**Sus scrofa IGF2BP3 Insulin like growth factor 2 mRNA binding protein 3 [A0A287ABU5]**

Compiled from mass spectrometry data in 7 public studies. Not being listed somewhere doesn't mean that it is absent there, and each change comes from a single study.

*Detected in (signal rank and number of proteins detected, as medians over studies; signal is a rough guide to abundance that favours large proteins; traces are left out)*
- oocytes — no. 180 of 1700 (1 study)
- pancreatic ductal organoids — no. 1200 of 8300 (1 study)
- pancreas — no. 1100 of 6500 (2 studies, 630 to 1700)
- liver — no. 1200 of 5600 (1 study)
- jejunum — no. 1400 of 3500 (1 study)
- airway leukocytes — no. 1500 of 2400 (1 study)
- stomach pylorus — no. 2100 of 3000 (1 study)
- cecum — no. 2300 of 3500 (1 study)